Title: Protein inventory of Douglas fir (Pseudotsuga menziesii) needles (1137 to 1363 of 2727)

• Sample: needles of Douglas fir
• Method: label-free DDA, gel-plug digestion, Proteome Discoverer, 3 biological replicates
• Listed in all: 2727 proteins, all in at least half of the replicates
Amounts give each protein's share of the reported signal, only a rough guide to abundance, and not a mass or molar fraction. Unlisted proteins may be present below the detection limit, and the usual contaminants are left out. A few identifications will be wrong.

gene or accession	description	amount (ppm)
PSME_00048684-RA	Phosphatase yidA, putative	64
PSME_00025477-RA	L-galactono-1,4-lactone dehydrogenase, mitochondrial	64
PSME_00047735-RA	ribulose bisphosphate carboxylase/oxygenase activase, chloroplastic isoform X1	64
PSME_00022433-RA	ubiquitin carboxyl-terminal hydrolase 14	64
PSME_00017170-RA	probable aldo-keto reductase 1-like	64
PSME_00034362-RA	probable histone H2A.5	64
PSME_00030818-RA	defensin Ec-AMP-D2-like	63
PSME_00000402-RA	protease Do-like 5, chloroplastic	63
PSME_00013038-RA	66 kDa stress protein isoform X1	63
PSME_00026715-RA	10 kDa chaperonin-like	63
PSME_00034966-RA	pheophorbide a oxygenase, chloroplastic-like	63
PSME_00010900-RA	beta-galactosidase 9	63
PSME_00015004-RA		63
PSME_00008343-RA	heterogeneous nuclear ribonucleoprotein F-like	62
PSME_00044756-RA	cysteine proteinase inhibitor 12-like	62
PSME_00030482-RA	probable glutamyl endopeptidase, chloroplastic isoform X3	62
PSME_00049291-RA	profilin-1	62
PSME_00051101-RA	monothiol glutaredoxin-S17	62
PSME_00023028-RA	ABC transporter B family member 15-like	62
PSME_00046523-RA	probable protein phosphatase 2C 44	62
PSME_00015659-RA	dihydrolipoyl dehydrogenase 2, chloroplastic	62
PSME_00000817-RA	SAL1 phosphatase-like	61
PSME_00024205-RA	glucose-1-phosphate adenylyltransferase large subunit 1	61
PSME_00019029-RA	phosphoribosylaminoimidazole carboxylase, chloroplastic	61
PSME_00037059-RA	coproporphyrinogen-III oxidase 1, chloroplastic	61
PSME_00031180-RA	ABC transporter E family member 2	61
PSME_00042988-RA	acyl-coenzyme A oxidase 3, peroxisomal-like	61
PSME_00055516-RA	Flavonoid 3'-hydroxylase isoform 2	60
PSME_00000258-RA	60S ribosomal protein L14-1	60
PSME_00009653-RA	acetyl-CoA carboxylase 1-like	60
PSME_00029258-RA	grpE protein homolog, mitochondrial-like isoform X2	60
PSME_00008386-RA	beta-galactosidase 8	60
PSME_00000125-RA	monocopper oxidase-like protein SKU5	60
PSME_00051893-RA	L-lactate dehydrogenase A-like	60
PSME_00032957-RA	ribulose-phosphate 3-epimerase, cytoplasmic isoform	60
PSME_00000976-RA	hsp70-binding protein 1-like	59
PSME_00031819-RA	glutathione S-transferase omega-like 2	59
PSME_00006163-RA	AAA-type ATPase family protein	59
PSME_00051718-RA	oxidoreductase family protein	59
PSME_00003310-RA	ras-related protein Rab7	59
PSME_00047885-RA	erlin-2-B	59
PSME_00012288-RA	serine carboxypeptidase-like 42	59
PSME_00024109-RA	ADP,ATP carrier protein 1, mitochondrial-like	59
PSME_00047035-RA	CAAX prenyl protease 1 homolog	59
PSME_00052218-RA	probable polygalacturonase non-catalytic subunit JP650	59
PSME_00006102-RA	alpha-galactosidase isoform X3	58
PSME_00013311-RA	RAB GTPase homolog B1C	58
PSME_00046158-RA	sigma factor sigb regulation protein rsbq, putative	58
PSME_00005683-RA	calreticulin-like	58
PSME_00006079-RA	CBS domain-containing protein CBSX3, mitochondrial-like	58
PSME_00047468-RA	probable nucleoredoxin 1	58
PSME_00017953-RA	probable linoleate 9S-lipoxygenase 5 isoform X1	58
PSME_00005604-RA	asparagine synthetase	58
PSME_00027711-RA	eukaryotic translation initiation factor 2 subunit beta isoform X1	58
PSME_00011002-RA	26S proteasome non-ATPase regulatory subunit 2 homolog A	58
PSME_00023357-RA	2-hydroxyacyl-CoA lyase	58
PSME_00004737-RA	prohibitin-1, mitochondrial	58
PSME_00015601-RA	hexokinase-2-like	58
PSME_00007084-RA	probable glucan 1,3-beta-glucosidase A-like	58
PSME_00033191-RA	acetyl-coenzyme A carboxylase carboxyl transferase subunit alpha, chloroplastic	58
PSME_00001090-RA	clathrin heavy chain 1-like	58
PSME_00050333-RA	translocase of chloroplast 34, chloroplastic	57
PSME_00011995-RA	NAD-dependent malic enzyme 59 kDa isoform, mitochondrial	57
PSME_00024977-RA	succinate-semialdehyde dehydrogenase, mitochondrial isoform X2	57
PSME_00006155-RA	probable Xaa-Pro aminopeptidase P	57
PSME_00003660-RA	tubulin beta chain	57
PSME_00022438-RA	glycerophosphodiester phosphodiesterase GDPD6-like	57
PSME_00011436-RA	carbamoyl-phosphate synthase small chain, chloroplastic-like	56
PSME_00015642-RA	staphylococcal nuclease domain-containing protein 1	56
PSME_00017503-RA	eukaryotic translation initiation factor 4E-1-like	56
PSME_00000116-RA	YTH domain-containing family protein 1 isoform X1	56
PSME_00000510-RA	serine/threonine protein phosphatase 2A 59 kDa regulatory subunit B' gamma isoform-like	56
PSME_00030153-RA	lysosomal beta glucosidase-like	56
PSME_00046546-RA	geranylgeranyl diphosphate reductase, chloroplastic	56
PSME_00005832-RA	NADP-dependent malic enzyme isoform X1	55
PSME_00019307-RA	serine hydroxymethyltransferase 4	55
PSME_00012533-RA	40S ribosomal protein S2-2-like	55
PSME_00051407-RA	(RS)-norcoclaurine 6-O-methyltransferase	55
PSME_00013602-RA	probable chalcone--flavonone isomerase 3	55
PSME_00019437-RA	pyruvate kinase, cytosolic isozyme-like	55
PSME_00045024-RA	probable aldo-keto reductase 4	55
PSME_00006340-RA	Nucleic acid-binding, OB-fold-like protein	55
PSME_00003030-RA	acyl-coenzyme A oxidase 3, peroxisomal-like	55
PSME_00047097-RA	Acyl-activating enzyme 7	55
PSME_00038947-RA	chalcone--flavonone isomerase isoform X1	55
PSME_00034343-RA	core histone H2A/H2B/H3/H4	55
PSME_00045857-RA	ornithine carbamoyltransferase, chloroplastic	54
PSME_00018592-RA	FRIGIDA-like protein 3	54
PSME_00010469-RA	nuclear transport factor 2	54
PSME_00017619-RA	caffeic acid 3-O-methyltransferase-like	54
PSME_00033826-RA	allene oxide cyclase 2, chloroplastic-like	54
PSME_00001496-RA	cyclase-associated protein 1	54
PSME_00000791-RA	putative oxidoreductase C1F5.03c	54
PSME_00053986-RA	cinnamoyl-CoA reductase 1-like	54
PSME_00007776-RA	protein disulfide isomerase-like protein	54
PSME_00014007-RA	RNA polymerase II degradation factor 1-like isoform X3	54
PSME_00003032-RA	acyl-coenzyme A oxidase 3, peroxisomal-like isoform X1	53
PSME_00001319-RA	Raffinose synthase family protein isoform 3	53
PSME_00047624-RA	dihydrolipoyllysine-residue acetyltransferase component 1 of pyruvate dehydrogenase complex, mitochondrial isoform X1	53
PSME_00032225-RA	12-oxophytodienoate reductase 2-like isoform X2	53
PSME_00048542-RA	peroxidase 17-like	53
PSME_00045686-RA	lon protease homolog, mitochondrial-like, partial	53
PSME_00043925-RA	zeatin O-glucosyltransferase	53
PSME_00020935-RA	hydroxyacylglutathione hydrolase cytoplasmic	53
PSME_00021033-RA	ubiquitin receptor RAD23d	53
PSME_00008600-RA	glucosidase 2 subunit beta isoform X1	53
PSME_00026191-RA	uninformative	53
PSME_00024729-RA	LOW QUALITY PROTEIN: serine carboxypeptidase 2-like	53
PSME_00004761-RA	salicylate carboxymethyltransferase	52
PSME_00036238-RA	aspartic proteinase nepenthesin-2-like	52
PSME_00044581-RA	grpE protein homolog, mitochondrial-like isoform X2	52
PSME_00003459-RA	stromal 70 kDa heat shock-related protein, chloroplastic-like	52
PSME_00026778-RA	multiple organellar RNA editing factor 2, chloroplastic-like	52
PSME_00018022-RA	protein TIC 22, chloroplastic	52
PSME_00003809-RA	Maf protein-like protein	52
PSME_00030199-RA		52
PSME_00028017-RA	2-alkenal reductase (NADP(+)-dependent)-like	52
PSME_00043024-RA	isoflavone reductase-like protein	52
PSME_00040532-RA	IAP-like protein 1 isoform 5	52
PSME_00007616-RA	40S ribosomal protein SA	52
PSME_00002360-RA	lactoylglutathione lyase	52
PSME_00031420-RA	protein BONZAI 1-like	52
PSME_00003150-RA	60S ribosomal protein L4	52
PSME_00011903-RA	heat shock protein	52
PSME_00019786-RA	elongation factor 1-gamma	52
PSME_00035333-RA	NADH--cytochrome b5 reductase 1-like	51
PSME_00034024-RA	thiamine biosynthetic bifunctional enzyme TH1, chloroplastic isoform X2	51
PSME_00021951-RA	40S ribosomal protein S13	51
PSME_00044712-RA	aarF domain-containing protein kinase 4	51
PSME_00020105-RA	dynamin-related protein 5A	51
PSME_00006154-RA	probable Xaa-Pro aminopeptidase P isoform X2	51
PSME_00027608-RA	tubulin beta-1 chain isoform X2	51
PSME_00032975-RA	putative quinone-oxidoreductase homolog, chloroplastic	51
PSME_00010578-RA	clustered mitochondria protein homolog isoform X1	51
PSME_00009281-RA	protein translocase subunit SecA, chloroplastic	51
PSME_00001914-RA	thiol protease aleurain-like	51
PSME_00034854-RA	dihydroflavonol-4-reductase-like	51
PSME_00008057-RA	zeta-carotene desaturase, chloroplastic/chromoplastic	51
PSME_00029779-RA	vacuolar-sorting receptor 3	51
PSME_00004953-RA	Cytochrome P450 76C4	50
PSME_00031144-RA	senescence-associated carboxylesterase 101	50
PSME_00050779-RA	protein SUPPRESSOR OF GENE SILENCING 3-like	50
PSME_00002089-RA	heat shock protein 83-like	50
PSME_00016131-RA	probable rhamnose biosynthetic enzyme 1	50
PSME_00005069-RA	serine/threonine-protein phosphatase 2A 65 kDa regulatory subunit A beta isoform	50
PSME_00004871-RA	alpha-galactosidase 1-like isoform X1	50
PSME_00023453-RA	probable protein phosphatase 2C 55	50
PSME_00015805-RA	enolase 1, chloroplastic	50
PSME_00039516-RA	primary amine oxidase	50
PSME_00027058-RA	extensin-2-like	50
PSME_00022434-RA	ubiquitin carboxyl-terminal hydrolase 14 isoform X2	50
PSME_00016651-RA	nascent polypeptide-associated complex subunit alpha-like protein 1	50
PSME_00000622-RA	Mitochondrial glycoprotein family protein, putative isoform 1	50
PSME_00005180-RA	protein STRICTOSIDINE SYNTHASE-LIKE 5-like	50
PSME_00050706-RA		49
PSME_00050468-RA	germin-like protein 12-2	49
PSME_00001084-RA	probable serine/threonine-protein kinase At4g35230	49
PSME_00001539-RA	signal recognition particle 54 kDa protein 2-like	49
PSME_00041811-RA	serine/threonine-protein phosphatase BSL3	49
PSME_00014556-RA	elongation factor 1-alpha isoform 1	49
PSME_00040980-RA	5-oxoprolinase	49
PSME_00026147-RA	4-coumarate--CoA ligase-like 7	49
PSME_00040732-RA	probable phospholipid hydroperoxide glutathione peroxidase	49
PSME_00055567-RA	ruvB-like 2	49
PSME_00014493-RA	annexin D1-like	49
PSME_00007504-RA	histidinol dehydrogenase, chloroplastic isoform X1	48
PSME_00026859-RA	germin-like protein 5	48
PSME_00038222-RA	serine/threonine-protein phosphatase 5, partial	48
PSME_00021906-RA	D-2-hydroxyglutarate dehydrogenase, mitochondrial isoform X2	48
PSME_00001906-RA	2-oxoacid-dependent dioxygenase	48
PSME_00020902-RA	bark storage protein A	48
PSME_00020691-RA	translation factor GUF1 homolog, chloroplastic	48
PSME_00028197-RA	glycine--tRNA ligase 1, mitochondrial-like	48
PSME_00029244-RA	nucleolin	48
PSME_00003919-RA	GDP-mannose 3,5-epimerase 2	48
PSME_00022126-RA	extradiol ring-cleavage dioxygenase-like	47
PSME_00039185-RA	calcium-dependent protein kinase 3	47
PSME_00013306-RA	translation initiation factor IF-2, chloroplastic isoform X1	47
PSME_00023315-RA	copper chaperone for superoxide dismutase, chloroplastic	47
PSME_00010347-RA	COP9 signalosome complex subunit 5b-like	47
PSME_00007365-RA	Coatomer subunit delta	47
PSME_00000020-RA	NAD(P)-binding Rossmann-fold superfamily protein isoform 1	47
PSME_00001232-RA	GTP-binding nuclear protein Ran-A1-like	47
PSME_00042786-RA	protein CLP1 homolog	47
PSME_00029121-RA	outer envelope protein 61	46
PSME_00023459-RA	serine carboxypeptidase-like	46
PSME_00000376-RA	probable histone H2B.1-like	46
PSME_00034384-RA	Isocitrate/isopropylmalate dehydrogenase family protein isoform 1	46
PSME_00009588-RA	acyl-CoA-binding domain-containing protein 4-like isoform X2	46
PSME_00052480-RA	scopoletin glucosyltransferase	46
PSME_00046448-RA	2-oxoglutarate-iron(II)-dependent oxygenase	46
PSME_00028884-RA	heat shock 70 kDa protein 8	46
PSME_00018905-RA	jasmonate O-methyltransferase-like	46
PSME_00007486-RA	eukaryotic translation initiation factor 3 subunit I	46
PSME_00016824-RA	putative heterogeneous nuclear ribonucleoprotein A1-like 3	45
PSME_00021431-RA	macrophage migration inhibitory factor isoform X1	45
PSME_00035421-RA	60S ribosomal protein L38	45
PSME_00022740-RA	ABC transporter E family member 2 isoform X1	45
PSME_00053840-RA	60S ribosomal protein L31	45
PSME_00005563-RA	vacuolar protein sorting-associated protein 4B	45
PSME_00016881-RA	40S ribosomal protein S3a-like	45
PSME_00010083-RA	tropinone reductase homolog At1g07440-like isoform X1	45
PSME_00014221-RA	lactoylglutathione lyase, putative	45
PSME_00013351-RA	chaperonin 60 subunit beta 2, chloroplastic isoform X2	45
PSME_00008982-RA	phosphoribosylglycinamide formyltransferase, chloroplastic	45
PSME_00047486-RA	methylcrotonoyl-CoA carboxylase beta chain, mitochondrial	45
PSME_00046562-RA	5-oxoprolinase	45
PSME_00028776-RA		45
PSME_00007509-RA	phosphoglycerate mutase-like protein 1	45
PSME_00048225-RA	non-specific lipid-transfer protein-like	45
PSME_00002674-RA	short-chain dehydrogenase reductase 2a-like	45
PSME_00023820-RA		45
PSME_00020211-RA	putative glucose-6-phosphate 1-epimerase	44
PSME_00039505-RA	xylulose kinase-like isoform X3	44
PSME_00026375-RA	protein disulfide oxidoreductase, putative	44
PSME_00041793-RA	mannose-1-phosphate guanylyltransferase 1	44
PSME_00052572-RA	zerumbone synthase	44
PSME_00008134-RA	not_annotated	44
PSME_00044181-RA	nitrilase-like protein 2	44
PSME_00048624-RA	transmembrane emp24 domain-containing protein p24beta3	44
PSME_00006922-RA	N-alpha-acetyltransferase 15, NatA auxiliary subunit-like isoform X2	44
PSME_00013746-RA	Vesicle-associated membrane protein 726 isoform 2	44
PSME_00000198-RA	sorting nexin 1 isoform X1	44
PSME_00026766-RA	RNA demethylase ALKBH5-like	44
PSME_00012043-RA	aldose 1-epimerase family protein	44
PSME_00034672-RA	aldehyde dehydrogenase family 2 member C4	44
PSME_00025045-RA	subtilisin-like protease isoform X2	44